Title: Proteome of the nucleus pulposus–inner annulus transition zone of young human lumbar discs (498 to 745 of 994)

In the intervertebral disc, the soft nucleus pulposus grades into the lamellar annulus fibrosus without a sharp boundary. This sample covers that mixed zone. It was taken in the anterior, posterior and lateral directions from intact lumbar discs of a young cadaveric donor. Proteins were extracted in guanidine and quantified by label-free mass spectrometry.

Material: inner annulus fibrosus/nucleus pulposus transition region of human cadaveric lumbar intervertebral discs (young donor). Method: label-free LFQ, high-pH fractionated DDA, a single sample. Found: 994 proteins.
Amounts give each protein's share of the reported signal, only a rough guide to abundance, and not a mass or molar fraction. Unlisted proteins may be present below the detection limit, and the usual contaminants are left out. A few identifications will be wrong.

498. CDH13 (Cadherin-13)	21 ppm
499. IGF2 (Insulin-like growth factor 2)	21 ppm
500. PRDX5 (Peroxiredoxin-5, mitochondrial)	21 ppm
501. KERA (Keratocan)	21 ppm
502. F12 (Coagulation factor XII)	21 ppm
503. STXBP3 (Syntaxin-binding protein 3)	21 ppm
504. TBCD (Tubulin-specific chaperone D)	21 ppm
505. HMCN1 (Hemicentin-1)	21 ppm
506. TUBB2A (Tubulin beta-2A chain)	21 ppm
507. VEGFA (Vascular endothelial growth factor A, long form)	21 ppm
508. GRN (Progranulin)	21 ppm
509. PRDX4 (Peroxiredoxin-4)	21 ppm
510. GOT2 (Aspartate aminotransferase, mitochondrial)	21 ppm
511. ACO1 (Cytoplasmic aconitate hydratase)	21 ppm
512. ENO3 (Beta-enolase)	21 ppm
513. PPA1 (Inorganic pyrophosphatase)	21 ppm
514. YWHAB (14-3-3 protein beta/alpha)	21 ppm
515. PSMA7 (Proteasome subunit alpha type-7)	21 ppm
516. BSG (Basigin)	21 ppm
517. VPS35 (Vacuolar protein sorting-associated protein 35)	21 ppm
518. ANXA11 (Annexin A11)	21 ppm
519. LTBP3 (Latent-transforming growth factor beta-binding protein 3)	21 ppm
520. PPP1R7 (Protein phosphatase 1 regulatory subunit 7)	20 ppm
521. TXN (Thioredoxin)	20 ppm
522. AZGP1 (Zinc-alpha-2-glycoprotein)	20 ppm
523. PPP3CA (Protein phosphatase 3 catalytic subunit alpha)	20 ppm
524. CAVIN3 (Caveolae-associated protein 3)	20 ppm
525. MAP4 (Microtubule-associated protein 4)	20 ppm
526. SLC2A1 (Solute carrier family 2, facilitated glucose transporter member 1)	20 ppm
527. MYH10 (Myosin-10)	20 ppm
528. CALR (Calreticulin)	20 ppm
529. FBLN5 (Fibulin-5)	20 ppm
530. CAPG (Macrophage-capping protein)	20 ppm
531. CCT3 (T-complex protein 1 subunit gamma)	20 ppm
532. GAA (Lysosomal alpha-glucosidase)	20 ppm
533. ACTN1 (Alpha-actinin-1)	20 ppm
534. S100A11 (Protein S100-A11)	20 ppm
535. RAB2A/RAB2B (Ras-related protein Rab-2A)	20 ppm
536. ACTR3 (Actin-related protein 3)	20 ppm
537. RPL17 (Large ribosomal subunit protein uL22)	20 ppm
538. MYLK (Myosin light chain kinase, smooth muscle)	20 ppm
539. SBDS (Ribosome maturation protein SBDS)	20 ppm
540. CAPZA1 (F-actin-capping protein subunit alpha-1)	20 ppm
541. SEMA3A (Semaphorin-3A)	20 ppm
542. ITGB1 (Integrin beta-1)	20 ppm
543. VCL (Vinculin)	19 ppm
544. NCL (Nucleolin)	19 ppm
545. CTSD (Cathepsin D)	19 ppm
546. LCP1 (Plastin-2)	19 ppm
547. TXNDC5 (Thioredoxin domain-containing protein 5)	19 ppm
548. GNAS (Guanine nucleotide-binding protein G(s) subunit alpha isoforms short)	19 ppm
549. TWF2 (Twinfilin-2)	19 ppm
550. PRSS23 (Serine protease 23)	19 ppm
551. SERPINA6 (Corticosteroid-binding globulin)	19 ppm
552. PSMA2 (Proteasome subunit alpha type-2)	19 ppm
553. NDUFS3 (NADH dehydrogenase [ubiquinone] iron-sulfur protein 3, mitochondrial)	19 ppm
554. ARF1/ARF3 (ADP-ribosylation factor 1)	19 ppm
555. SKP1 (S-phase kinase-associated protein 1)	19 ppm
556. RPL4 (Large ribosomal subunit protein uL4)	19 ppm
557. MSMP (Prostate-associated microseminoprotein)	19 ppm
558. VWF (von Willebrand factor)	19 ppm
559. HBG1 (Hemoglobin subunit gamma-1)	19 ppm
560. GNAI2 (Guanine nucleotide-binding protein G(i) subunit alpha-2)	18 ppm
561. GAS1 (Growth arrest-specific protein 1)	18 ppm
562. PSMA5 (Proteasome subunit alpha type-5)	18 ppm
563. DYNC2H1 (Cytoplasmic dynein 2 heavy chain 1)	18 ppm
564. PREP (Prolyl endopeptidase)	18 ppm
565. F5 (Coagulation factor V)	18 ppm
566. P4HA2 (Prolyl 4-hydroxylase subunit alpha-2)	18 ppm
567. LMAN1 (Protein ERGIC-53)	18 ppm
568. SUB1 (Activated RNA polymerase II transcriptional coactivator p15)	18 ppm
569. PFN1 (Profilin-1)	18 ppm
570. ASS1 (Argininosuccinate synthase)	18 ppm
571. RPN1 (Dolichyl-diphosphooligosaccharide--protein glycosyltransferase subunit 1)	18 ppm
572. SPON2 (Spondin-2)	18 ppm
573. HUWE1 (E3 ubiquitin-protein ligase HUWE1)	17 ppm
574. RPL27A (Large ribosomal subunit protein uL15)	17 ppm
575. HNRNPK (Heterogeneous nuclear ribonucleoprotein K)	17 ppm
576. ITIH6 (Inter-alpha-trypsin inhibitor heavy chain H6)	17 ppm
577. MRC2 (C-type mannose receptor 2)	17 ppm
578. JCHAIN (Immunoglobulin J chain)	17 ppm
579. CRLF1 (Cytokine receptor-like factor 1)	17 ppm
580. P3H1 (Prolyl 3-hydroxylase 1)	17 ppm
581. RAN (GTP-binding nuclear protein Ran)	17 ppm
582. YBX1 (Y-box-binding protein 1)	17 ppm
583. BMP1 (Bone morphogenetic protein 1)	17 ppm
584. MYH2 (Myosin-2)	17 ppm
585. GPI (Glucose-6-phosphate isomerase)	17 ppm
586. CA1 (Carbonic anhydrase 1)	17 ppm
587. SRI (Sorcin)	17 ppm
588. YWHAQ (14-3-3 protein theta)	17 ppm
589. SYNM (Synemin)	17 ppm
590. SOD2 (Superoxide dismutase [Mn], mitochondrial)	16 ppm
591. MYOZ1 (Myozenin-1)	16 ppm
592. EEF2 (Elongation factor 2)	16 ppm
593. TES (Testin)	16 ppm
594. TSN (Translin)	16 ppm
595. APRT (Adenine phosphoribosyltransferase)	16 ppm
596. DPYSL2 (Dihydropyrimidinase-related protein 2)	16 ppm
597. UTRN (Utrophin)	16 ppm
598. FCN3 (Ficolin-3)	16 ppm
599. PRPF19 (Pre-mRNA-processing factor 19)	16 ppm
600. HDLBP (Vigilin)	16 ppm
601. SUSD5 (Sushi domain-containing protein 5)	16 ppm
602. YWHAH (14-3-3 protein eta)	16 ppm
603. ASPH (Aspartyl/asparaginyl beta-hydroxylase)	16 ppm
604. PDLIM5 (PDZ and LIM domain protein 5)	16 ppm
605. RHOA (Transforming protein RhoA)	15 ppm
606. CGREF1 (Cell growth regulator with EF hand domain protein 1)	15 ppm
607. PSMC3 (26S proteasome regulatory subunit 6A)	15 ppm
608. FERMT2 (Fermitin family homolog 2)	15 ppm
609. RPS3 (Small ribosomal subunit protein uS3)	15 ppm
610. SERPINB6 (Serpin B6)	15 ppm
611. RPS20 (Small ribosomal subunit protein uS10)	15 ppm
612. CD55 (Complement decay-accelerating factor)	15 ppm
613. TPPP3 (Tubulin polymerization-promoting protein family member 3)	15 ppm
614. NUP54 (Nucleoporin p54)	15 ppm
615. SNRPD2 (Small nuclear ribonucleoprotein Sm D2)	15 ppm
616. SDF4 (45 kDa calcium-binding protein)	15 ppm
617. PDAP1 (28 kDa heat- and acid-stable phosphoprotein)	15 ppm
618. FIBIN (Fin bud initiation factor homolog)	15 ppm
619. SNX5 (Sorting nexin-5)	15 ppm
620. NEFH (Neurofilament heavy polypeptide)	15 ppm
621. MMP14 (Matrix metalloproteinase-14)	15 ppm
622. ADH5 (Alcohol dehydrogenase class-3)	15 ppm
623. GBA1 (Lysosomal acid glucosylceramidase)	15 ppm
624. SEMA3E (Semaphorin-3E)	15 ppm
625. ECRG4 (Augurin)	15 ppm
626. RPS8 (Small ribosomal subunit protein eS8)	15 ppm
627. RPS5 (Small ribosomal subunit protein uS7)	15 ppm
628. PSMB1 (Proteasome subunit beta type-1)	15 ppm
629. PPP2CB (Serine/threonine-protein phosphatase 2A catalytic subunit beta isoform)	14 ppm
630. RPL7A (Large ribosomal subunit protein eL8)	14 ppm
631. METRNL (Meteorin-like protein)	14 ppm
632. RAB7A (Ras-related protein Rab-7a)	14 ppm
633. RACK1 (Small ribosomal subunit protein RACK1)	14 ppm
634. PRKCSH (Glucosidase 2 subunit beta)	14 ppm
635. BTD (Biotinidase)	14 ppm
636. LAMP1 (Lysosome-associated membrane glycoprotein 1)	14 ppm
637. LTF (Lactotransferrin)	14 ppm
638. UBE2N/UBE2NL (Ubiquitin-conjugating enzyme E2 N)	14 ppm
639. TNNC2 (Troponin C, skeletal muscle)	14 ppm
640. C6 (Complement component C6)	14 ppm
641. C1RL (Complement C1r subcomponent-like protein)	14 ppm
642. ACTN3 (Alpha-actinin-3)	13 ppm
643. RNH1 (Ribonuclease inhibitor)	13 ppm
644. DARS1 (Aspartate--tRNA ligase, cytoplasmic)	13 ppm
645. SEMA3D (Semaphorin-3D)	13 ppm
646. CTSF (Cathepsin F)	13 ppm
647. CLIC4 (Chloride intracellular channel protein 4)	13 ppm
648. MYO1C (Unconventional myosin-Ic)	13 ppm
649. PSMC6 (26S proteasome regulatory subunit 10B)	13 ppm
650. CFI (Complement factor I)	13 ppm
651. LOXL4 (Lysyl oxidase homolog 4)	13 ppm
652. GSTO1 (Glutathione S-transferase omega-1)	13 ppm
653. B2M (Beta-2-microglobulin)	13 ppm
654. APOC1 (Apolipoprotein C-I)	13 ppm
655. APP (Amyloid-beta precursor protein)	13 ppm
656. TYMP (Thymidine phosphorylase)	13 ppm
657. NACA (Nascent polypeptide-associated complex subunit alpha)	13 ppm
658. XRCC6 (X-ray repair cross-complementing protein 6)	13 ppm
659. FAM180A (Protein FAM180A)	13 ppm
660. CPAMD8 (C3 and PZP-like alpha-2-macroglobulin domain-containing protein 8)	13 ppm
661. CKAP4 (Cytoskeleton-associated protein 4)	13 ppm
662. NT5E (5'-nucleotidase)	13 ppm
663. PFKL (ATP-dependent 6-phosphofructokinase, liver type)	13 ppm
664. NONO (Non-POU domain-containing octamer-binding protein)	13 ppm
665. GALNT1 (Polypeptide N-acetylgalactosaminyltransferase 1)	12 ppm
666. SIL1 (Nucleotide exchange factor SIL1)	12 ppm
667. ERP44 (Endoplasmic reticulum resident protein 44)	12 ppm
668. SRSF1 (Serine/arginine-rich splicing factor 1)	12 ppm
669. CXCL14 (C-X-C motif chemokine 14)	12 ppm
670. HDGF (Hepatoma-derived growth factor)	12 ppm
671. HADHB (Trifunctional enzyme subunit beta, mitochondrial)	12 ppm
672. ANGPTL5 (Angiopoietin-related protein 5)	12 ppm
673. AP2A2 (AP-2 complex subunit alpha-2)	12 ppm
674. RPS3A (Small ribosomal subunit protein eS1)	12 ppm
675. RCN2 (Reticulocalbin-2)	12 ppm
676. CCN6 (Cellular communication network factor 6)	12 ppm
677. PRPH (Peripherin)	12 ppm
678. CCN5 (CCN family member 5)	12 ppm
679. CLIC1 (Chloride intracellular channel protein 1)	12 ppm
680. IGHG4 (Immunoglobulin heavy constant gamma 4)	12 ppm
681. H1-10 (Histone H1.10)	12 ppm
682. AMBP (Protein AMBP)	12 ppm
683. NEO1 (Neogenin)	12 ppm
684. GYG1 (Glycogenin-1)	12 ppm
685. NME2/NME2P1 (Nucleoside diphosphate kinase B)	12 ppm
686. ENPP1 (Ectonucleotide pyrophosphatase/phosphodiesterase family member 1)	12 ppm
687. MATN1 (Matrilin-1)	12 ppm
688. C7 (Complement component C7)	12 ppm
689. TRA2B (Transformer-2 protein homolog beta)	12 ppm
690. UQCRC2 (Cytochrome b-c1 complex subunit 2, mitochondrial)	12 ppm
691. GOT1 (Aspartate aminotransferase, cytoplasmic)	12 ppm
692. SYNCRIP (Heterogeneous nuclear ribonucleoprotein Q)	12 ppm
693. NIBAN1 (Protein Niban 1)	11 ppm
694. EZR (Ezrin)	11 ppm
695. PLXNB2 (Plexin-B2)	11 ppm
696. PPBP (Platelet basic protein)	11 ppm
697. RPLP0/RPLP0P6 (Large ribosomal subunit protein uL10)	11 ppm
698. BCAM (Basal cell adhesion molecule)	11 ppm
699. YARS1 (Tyrosine--tRNA ligase, cytoplasmic)	11 ppm
700. RPSA (Small ribosomal subunit protein uS2)	11 ppm
701. HNRNPU (Heterogeneous nuclear ribonucleoprotein U)	11 ppm
702. VDAC1 (Non-selective voltage-gated ion channel VDAC1)	11 ppm
703. CANX (Calnexin)	11 ppm
704. GSTM3 (Glutathione S-transferase Mu 3)	11 ppm
705. CTSG (Cathepsin G)	11 ppm
706. WDR1 (WD repeat-containing protein 1)	11 ppm
707. CAPZB (F-actin-capping protein subunit beta)	11 ppm
708. POSTN (Periostin)	11 ppm
709. RAC1/RAC2/RAC3 (Ras-related C3 botulinum toxin substrate 1)	11 ppm
710. COL16A1 (Collagen alpha-1(XVI) chain)	11 ppm
711. FLT1 (Vascular endothelial growth factor receptor 1)	11 ppm
712. CD81 (CD81 antigen)	11 ppm
713. TNNT1 (Troponin T, slow skeletal muscle)	11 ppm
714. GALNT5 (Polypeptide N-acetylgalactosaminyltransferase 5)	11 ppm
715. RPL15 (Large ribosomal subunit protein eL15)	11 ppm
716. HSPA9 (Stress-70 protein, mitochondrial)	11 ppm
717. HEXB (Beta-hexosaminidase subunit beta)	10 ppm
718. ST13/ST13P5/ST13P4 (Hsc70-interacting protein)	10 ppm
719. CPNE3 (Copine-3)	10 ppm
720. SBSPON (Somatomedin-B and thrombospondin type-1 domain-containing protein)	10 ppm
721. HNRNPD (Heterogeneous nuclear ribonucleoprotein D0)	10 ppm
722. THY1 (Thy-1 membrane glycoprotein)	10 ppm
723. PHB1 (Prohibitin 1)	10 ppm
724. MAN1A1 (Mannosyl-oligosaccharide 1,2-alpha-mannosidase IA)	10 ppm
725. GPC6 (Glypican-6)	10 ppm
726. GRHPR (Glyoxylate reductase/hydroxypyruvate reductase)	10 ppm
727. HS3ST1 (Heparan sulfate glucosamine 3-O-sulfotransferase 1)	10 ppm
728. RPL27 (Large ribosomal subunit protein eL27)	10 ppm
729. TNNI2 (Troponin I, fast skeletal muscle)	10 ppm
730. GSTM2 (Glutathione S-transferase Mu 2)	10 ppm
731. PLEC (Plectin)	10 ppm
732. ARPC4 (Actin-related protein 2/3 complex subunit 4)	10 ppm
733. ITGB5 (Integrin beta-5)	10 ppm
734. TAGLN2 (Transgelin-2)	10 ppm
735. NUCB2 (Nucleobindin-2)	9.9 ppm
736. SERPINA10 (Protein Z-dependent protease inhibitor)	9.8 ppm
737. MYOM3 (Myomesin-3)	9.8 ppm
738. PRDX3 (Thioredoxin-dependent peroxide reductase, mitochondrial)	9.8 ppm
739. SFPQ (Splicing factor, proline- and glutamine-rich)	9.8 ppm
740. CAV2 (Caveolin-2)	9.8 ppm
741. ATP6AP2 (Renin receptor)	9.8 ppm
742. TGOLN2 (Trans-Golgi network integral membrane protein 2)	9.7 ppm
743. RPL3 (Large ribosomal subunit protein uL3)	9.7 ppm
744. KLKB1 (Plasma kallikrein)	9.7 ppm
745. CHID1 (Chitinase domain-containing protein 1)	9.7 ppm